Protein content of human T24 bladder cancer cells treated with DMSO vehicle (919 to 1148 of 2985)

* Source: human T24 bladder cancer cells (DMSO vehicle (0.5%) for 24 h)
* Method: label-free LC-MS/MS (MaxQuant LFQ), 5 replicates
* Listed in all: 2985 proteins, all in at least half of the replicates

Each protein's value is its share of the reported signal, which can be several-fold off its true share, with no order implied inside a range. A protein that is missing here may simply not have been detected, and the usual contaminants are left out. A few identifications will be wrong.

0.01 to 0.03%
* ABCE1 – ATP-binding cassette sub-family E member 1 [P61221]
* ABCF2 – ATP-binding cassette sub-family F member 2 [Q9UG63]
* ACACA – Acetyl-CoA carboxylase 1 [Q13085]
* ACADM – Medium-chain specific acyl-CoA dehydrogenase, mitochondrial [P11310]
* ACOT7 – Cytosolic acyl coenzyme A thioester hydrolase [O00154]
* ANP32E – Acidic leucine-rich nuclear phosphoprotein 32 family member E [Q9BTT0]
* ANXA4 – Annexin A4 [P09525]
* APEH – Acylamino-acid-releasing enzyme [P13798]
* ARHGAP1 – Rho GTPase-activating protein 1 [Q07960]
* ARHGAP18 – Rho GTPase-activating protein 18 [Q8N392]
* ARHGDIB – Rho GDP-dissociation inhibitor 2 [P52566]
* ATP1B1 – Sodium/potassium-transporting ATPase subunit beta-1 [P05026]
* ATP5PD – ATP synthase peripheral stalk subunit d, mitochondrial [O75947]
* ATXN2L – Ataxin-2-like protein [Q8WWM7]
* BAG6 – Large proline-rich protein BAG6 [P46379]
* BAIAP2 – BAR/IMD domain-containing adapter protein 2 [Q9UQB8]
* BTF3 – Transcription factor BTF3 [P20290]
* CALD1 – Caldesmon [Q05682]
* CALU – Calumenin [O43852]
* CARS1 – Cysteine--tRNA ligase, cytoplasmic [P49589]
* CBX3 – Chromobox protein homolog 3 [Q13185]
* CCDC47 – PAT complex subunit CCDC47 [Q96A33]
* CD9 – CD9 antigen [P21926]
* CLPX – ATP-dependent clpX-like chaperone, mitochondrial [O76031]
* CMPK1 – UMP-CMP kinase [P30085]
* COPE – Coatomer subunit epsilon [O14579]
* COPS4 – COP9 signalosome complex subunit 4 [Q9BT78]
* CRKL – Crk-like protein [P46109]
* CSNK2B – Casein kinase II subunit beta [P67870]
* CSTB – Cystatin-B [P04080]
* CSTF1 – Cleavage stimulation factor subunit 1 [Q05048]
* CTNNBL1 – Beta-catenin-like protein 1 [Q8WYA6]
* CYB5B – Cytochrome b5 type B [O43169]
* CYFIP1 – Cytoplasmic FMR1-interacting protein 1 [Q7L576]
* DDAH1 – N(G),N(G)-dimethylarginine dimethylaminohydrolase 1 [O94760]
* DDX18 – ATP-dependent RNA helicase DDX18 [Q9NVP1]
* DDX42 – ATP-dependent RNA helicase DDX42 [Q86XP3]
* DDX47 – Probable ATP-dependent RNA helicase DDX47 [Q9H0S4]
* DHCR24 – Delta(24)-sterol reductase [Q15392]
* DNAJA2 – DnaJ homolog subfamily A member 2 [O60884]
* DNAJC13 – DnaJ homolog subfamily C member 13 [O75165]
* DNAJC3 – DnaJ homolog subfamily C member 3 [Q13217]
* DNAJC7 – DnaJ homolog subfamily C member 7 [Q99615]
* DNAJC9 – DnaJ homolog subfamily C member 9 [Q8WXX5]
* DPM1 – Dolichol-phosphate mannosyltransferase subunit 1 [O60762]
* DYNC1LI1 – Cytoplasmic dynein 1 light intermediate chain 1 [Q9Y6G9]
* EBNA1BP2 – Probable rRNA-processing protein EBP2 [Q99848]
* ECPAS – Proteasome adapter and scaffold protein ECM29 [Q5VYK3]
* EHD2 – EH domain-containing protein 2 [Q9NZN4]
* EIF3J – Eukaryotic translation initiation factor 3 subunit J [O75822]
* ELAC2 – Zinc phosphodiesterase ELAC protein 2 [Q9BQ52]
* ELOB – Elongin-B [Q15370]
* ERLIN1 – Erlin-1 [O75477]
* F8W031 – DUF3456 domain-containing protein
* FAF2 – FAS-associated factor 2 [Q96CS3]
* FAM50A/FAM50B – Protein FAM50A [Q14320]
* FDXR – NADPH:adrenodoxin oxidoreductase, mitochondrial [P22570]
* GFPT1 – Glutamine--fructose-6-phosphate aminotransferase [isomerizing] 1 [Q06210]
* GLOD4 – Glyoxalase domain-containing protein 4 [Q9HC38]
* GNL3 – Guanine nucleotide-binding protein-like 3 [Q9BVP2]
* GOT1 – Aspartate aminotransferase, cytoplasmic [P17174]
* GPS1 – COP9 signalosome complex subunit 1 [Q13098]
* HM13 – Signal peptide peptidase [Q8TCT9]
* HMGCS1 – Hydroxymethylglutaryl-CoA synthase, cytoplasmic [Q01581]
* HMOX2 – Heme oxygenase 2 [P30519]
* IARS2 – Isoleucine--tRNA ligase, mitochondrial [Q9NSE4]
* ITGA2 – Integrin alpha-2 [P17301]
* KPNA3 – Importin subunit alpha-4 [O00505]
* LAMP2 – Lysosome-associated membrane glycoprotein 2 [P13473]
* LETM1 – Mitochondrial proton/calcium exchanger protein [O95202]
* LTA4H – Leukotriene A-4 hydrolase [P09960]
* LUC7L2 – Putative RNA-binding protein Luc7-like 2 [Q9Y383]
* MACF1 – Microtubule-actin cross-linking factor 1, isoforms 1/2/3/4/5 [Q9UPN3]
* MAP2K2 – Dual specificity mitogen-activated protein kinase kinase 2 [P36507]
* MARCKS – Myristoylated alanine-rich C-kinase substrate [P29966]
* MBNL1/MBNL2 – Muscleblind-like protein 1 [Q9NR56]
* MCMBP – Mini-chromosome maintenance complex-binding protein [Q9BTE3]
* MOGS – Mannosyl-oligosaccharide glucosidase [Q13724]
* MPRIP – Myosin phosphatase Rho-interacting protein [Q6WCQ1]
* MRPL11 – Large ribosomal subunit protein uL11m [Q9Y3B7]
* MRPL19 – Large ribosomal subunit protein bL19m [P49406]
* MRPL37 – Large ribosomal subunit protein mL37 [Q9BZE1]
* MRPS2 – Small ribosomal subunit protein uS2m [Q9Y399]
* MRPS27 – Small ribosomal subunit protein mS27 [Q92552]
* MTDH – Protein LYRIC [Q86UE4]
* NAA15 – N-alpha-acetyltransferase 15, NatA auxiliary subunit [Q9BXJ9]
* NAT10 – RNA cytidine acetyltransferase [Q9H0A0]
* NAXE – NAD(P)H-hydrate epimerase [Q8NCW5]
* NCAPG – Condensin complex subunit 3 [Q9BPX3]
* NCBP1 – Nuclear cap-binding protein subunit 1 [Q09161]
* NDUFA4 – Cytochrome c oxidase subunit NDUFA4 [O00483]
* NDUFS3 – NADH dehydrogenase [ubiquinone] iron-sulfur protein 3, mitochondrial [O75489]
* NHERF2 – Na(+)/H(+) exchange regulatory cofactor NHE-RF2 [Q15599]
* NLN – Neurolysin, mitochondrial [Q9BYT8]
* NMT1 – Glycylpeptide N-tetradecanoyltransferase 1 [P30419]
* NUP133 – Nuclear pore complex protein Nup133 [Q8WUM0]
* NUP205 – Nuclear pore complex protein Nup205 [Q92621]
* NUP214 – Nuclear pore complex protein Nup214 [P35658]
* OXCT1 – Succinyl-CoA:3-ketoacid coenzyme A transferase 1, mitochondrial [P55809]
* P3H1 – Prolyl 3-hydroxylase 1 [Q32P28]
* PAFAH1B3 – Platelet-activating factor acetylhydrolase IB subunit alpha1 [Q15102]
* PCYOX1 – Prenylcysteine oxidase 1 [Q9UHG3]
* PDCD10 – Programmed cell death protein 10 [Q9BUL8]
* PDS5A – Sister chromatid cohesion protein PDS5 homolog A [Q29RF7]
* PDS5B – Sister chromatid cohesion protein PDS5 homolog B [Q9NTI5]
* PFKM – ATP-dependent 6-phosphofructokinase, muscle type [P08237]
* PFN2 – Profilin [C9J0J7]
* PGRMC1 – Membrane-associated progesterone receptor component 1 [O00264]
* PITPNB – Phosphatidylinositol transfer protein beta isoform [P48739]
* PLXNB2 – Plexin-B2 [O15031]
* PMPCB – Mitochondrial-processing peptidase subunit beta [O75439]
* POR – NADPH--cytochrome P450 reductase [P16435]
* PRPF4 – U4/U6 small nuclear ribonucleoprotein Prp4 [O43172]
* PRPF40A – Pre-mRNA-processing factor 40 homolog A [O75400]
* PRRC2C – Protein PRRC2C [Q9Y520]
* PSMB7 – Proteasome subunit beta type-7 [Q99436]
* PSMD14 – 26S proteasome non-ATPase regulatory subunit 14 [O00487]
* RAB8A – Ras-related protein Rab-8A [P61006]
* RAVER1 – Ribonucleoprotein PTB-binding 1 [Q8IY67]
* RBM12 – RNA-binding protein 12 [Q9NTZ6]
* RBM4 – RNA-binding protein 4 [Q9BWF3]
* RBM8A – RNA-binding protein 8A [Q9Y5S9]
* RCN1 – Reticulocalbin-1 [Q15293]
* RDH11 – Retinol dehydrogenase 11 [Q8TC12]
* REXO2 – Oligoribonuclease, mitochondrial [Q9Y3B8]
* RFC5 – Replication factor C subunit 5 [P40937]
* RHOG – Rho-related GTP-binding protein RhoG [P84095]
* RPL36A/RPL36AL – Large ribosomal subunit protein eL42 [P83881]
* RPRD1B – Regulation of nuclear pre-mRNA domain-containing protein 1B [Q9NQG5]
* RPS15 – Small ribosomal subunit protein uS19 [P62841]
* RPS28 – Small ribosomal subunit protein eS28 [P62857]
* RRAS2 – Ras-related protein R-Ras2 [P62070]
* RRP9 – U3 small nucleolar RNA-interacting protein 2 [O43818]
* RTRAF – RNA transcription, translation and transport factor protein [Q9Y224]
* SART1 – U4/U6.U5 tri-snRNP-associated protein 1 [O43290]
* SCFD1 – Sec1 family domain-containing protein 1 [Q8WVM8]
* SCRIB – Protein scribble homolog [Q14160]
* SGTA – Small glutamine-rich tetratricopeptide repeat-containing protein alpha [O43765]
* SLC16A1 – Monocarboxylate transporter 1 [P53985]
* SLC1A5 – Neutral amino acid transporter B(0) [Q15758]
* SMU1 – WD40 repeat-containing protein SMU1 [Q2TAY7]
* SNRNP40 – U5 small nuclear ribonucleoprotein 40 kDa protein [Q96DI7]
* SNX3 – Sorting nexin-3 [O60493]
* SOD2 – Superoxide dismutase [Mn], mitochondrial [P04179]
* SPR – Sepiapterin reductase [P35270]
* SRM – Spermidine synthase [P19623]
* SRP14 – Signal recognition particle 14 kDa protein [P37108]
* SRP72 – Signal recognition particle subunit SRP72 [O76094]
* SSR1 – Translocon-associated protein subunit alpha [P43307]
* SUMO2/SUMO4/SUMO3 – Small ubiquitin-related modifier 2 [P61956]
* SYNE1 – Nesprin-1 [Q8NF91]
* SYNGR2 – Synaptogyrin-2 [O43760]
* TBRG4 – FAST kinase domain-containing protein 4 [Q969Z0]
* TCEA1 – Transcription elongation factor A protein 1 [P23193]
* TECR – Very-long-chain enoyl-CoA reductase [Q9NZ01]
* TJP1 – Tight junction protein 1 [Q07157]
* TMED7 – Transmembrane emp24 domain-containing protein 7 [Q9Y3B3]
* TMEM33 – Transmembrane protein 33 [P57088]
* TMOD3 – Tropomodulin-3 [Q9NYL9]
* TOMM40 – Mitochondrial import receptor subunit TOM40 homolog [O96008]
* TPP1 – Tripeptidyl-peptidase 1 [O14773]
* TRIM25 – E3 ubiquitin/ISG15 ligase TRIM25 [Q14258]
* TRIP13 – Pachytene checkpoint protein 2 homolog [Q15645]
* TUBA4A – Tubulin alpha-4A chain [P68366]
* TXNDC17 – Thioredoxin domain-containing protein 17 [Q9BRA2]
* TYMS – Thymidylate synthase [P04818]
* UBAP2L – Ubiquitin-associated protein 2-like [Q14157]
* UBE2I – SUMO-conjugating enzyme UBC9 [P63279]
* UBTF – Nucleolar transcription factor 1 [P17480]
* UFL1 – E3 UFM1-protein ligase 1 [O94874]
* UGP2 – UTP--glucose-1-phosphate uridylyltransferase [Q16851]
* VAMP3/VAMP2 – Vesicle-associated membrane protein 3 [Q15836]
* WARS1 – Tryptophan--tRNA ligase, cytoplasmic [P23381]
* XAB2 – Pre-mRNA-splicing factor SYF1 [Q9HCS7]
* ZC3HAV1 – Zinc finger CCCH-type antiviral protein 1 [Q7Z2W4]
* ZNF207 – BUB3-interacting and GLEBS motif-containing protein ZNF207 [O43670]

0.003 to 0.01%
* ALDH7A1 – Alpha-aminoadipic semialdehyde dehydrogenase [P49419]
* AP3B1 – AP-3 complex subunit beta-1 [O00203]
* ARPC5 – Actin-related protein 2/3 complex subunit 5 [O15511]
* ATXN10 – Ataxin-10 [Q9UBB4]
* BLVRA – Biliverdin reductase A [P53004]
* CERS2 – Ceramide synthase 2 [Q96G23]
* CORO7 – Coronin-7 [P57737]
* COX5A – Cytochrome c oxidase subunit 5A, mitochondrial [P20674]
* CTSB – Cathepsin B [P07858]
* CYP51A1 – Lanosterol 14-alpha demethylase [Q16850]
* DIABLO – Diablo IAP-binding mitochondrial protein [Q9NR28]
* DKC1 – H/ACA ribonucleoprotein complex subunit DKC1 [O60832]
* GRB2 – Growth factor receptor-bound protein 2 [P62993]
* GSTK1 – Glutathione S-transferase kappa 1 [Q9Y2Q3]
* GTPBP4 – GTP-binding protein 4 [Q9BZE4]
* H3C15/H3-4/H3-3A/… – Histone H3.2 [Q71DI3]
* IKBIP – Inhibitor of nuclear factor kappa-B kinase-interacting protein [Q70UQ0]
* IVD – Isovaleryl-CoA dehydrogenase, mitochondrial [P26440]
* JUP – Junction plakoglobin [P14923]
* LNPEP – Leucyl-cystinyl aminopeptidase [Q9UIQ6]
* LRRFIP1 – Leucine-rich repeat flightless-interacting protein 1 [Q32MZ4]
* MBOAT7 – Membrane-bound acylglycerophosphatidylinositol O-acyltransferase MBOAT7 [Q96N66]
* MLEC – Malectin [Q14165]
* MRPL39 – Large ribosomal subunit protein mL39 [Q9NYK5]
* MRPS23 – Small ribosomal subunit protein mS23 [Q9Y3D9]
* NDUFB4 – NADH dehydrogenase [ubiquinone] 1 beta subcomplex subunit 4 [O95168]
* NHERF1 – Na(+)/H(+) exchange regulatory cofactor NHE-RF1 [O14745]
* NOLC1 – Nucleolar and coiled-body phosphoprotein 1 [Q14978]
* NXF1 – Nuclear RNA export factor 1 [Q9UBU9]
* OGT – UDP-N-acetylglucosamine--peptide N-acetylglucosaminyltransferase 110 kDa subunit [O15294]
* PAFAH1B1 – Platelet-activating factor acetylhydrolase IB subunit beta [P43034]
* PEA15 – Astrocytic phosphoprotein PEA-15 [Q15121]
* PGM1 – Phosphoglucomutase-1 [P36871]
* PYCR1 – Pyrroline-5-carboxylate reductase 1, mitochondrial [P32322]
* RAB21 – Ras-related protein Rab-21 [Q9UL25]
* RBM15 – RNA-binding protein 15 [Q96T37]
* RFC4 – Replication factor C subunit 4 [P35249]
* SART3 – Spliceosome associated factor 3, U4/U6 recycling protein [Q15020]
* SMARCE1 – SWI/SNF-related matrix-associated actin-dependent regulator of chromatin subfamily E member 1 [Q969G3]
* SMS – Spermine synthase [P52788]
* SNRPE – Small nuclear ribonucleoprotein E [P62304]
* SNRPG/SNRPGP15 – Small nuclear ribonucleoprotein G [P62308]
* SRSF9 – Serine/arginine-rich splicing factor 9 [Q13242]
* THOC2 – THO complex subunit 2 [Q8NI27]
* TIMM50 – Mitochondrial import inner membrane translocase subunit TIM50 [Q3ZCQ8]
* TMED9 – Transmembrane emp24 domain-containing protein 9 [Q9BVK6]
* TOLLIP – Toll-interacting protein [Q9H0E2]
* TOR1AIP1 – Torsin-1A-interacting protein 1 [J3KN66]
* UBA3 – NEDD8-activating enzyme E1 catalytic subunit [Q8TBC4]
* UBR4 – E3 ubiquitin-protein ligase UBR4 [Q5T4S7]
* UCHL3 – Ubiquitin carboxyl-terminal hydrolase isozyme L3 [P15374]
* USP39 – Ubiquitin carboxyl-terminal hydrolase 39 [Q53GS9]
* VPS26A – Vacuolar protein sorting-associated protein 26A [O75436]
* WDR82 – WD repeat-containing protein 82 [Q6UXN9]